AP2A2, AP-2 complex subunit alpha in Equus caballus

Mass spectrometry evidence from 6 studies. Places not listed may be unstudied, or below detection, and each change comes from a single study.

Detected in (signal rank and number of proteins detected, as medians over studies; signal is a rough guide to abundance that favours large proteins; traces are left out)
* myofibroblasts: no. 670 of 3200 (1 study)
* yolk sac fluid: no. 330 of 660 (1 study)
* endometrium: no. 610 of 2000 (1 study)
* right atrium: no. 1500 of 4800 (1 study)
* right ventricle: no. 1600 of 4600 (1 study)
* left atrium: no. 1700 of 4500 (1 study)
* left ventricle: no. 1700 of 4500 (1 study)
* articular cartilage: no. 1800 of 3000 (1 study)
* deep digital flexor tendon: no. 2400 of 3900 (1 study)
* common digital extensor tendon: no. 2400 of 3800 (1 study)
* superficial digital flexor tendon: no. 2600 of 4600 (1 study)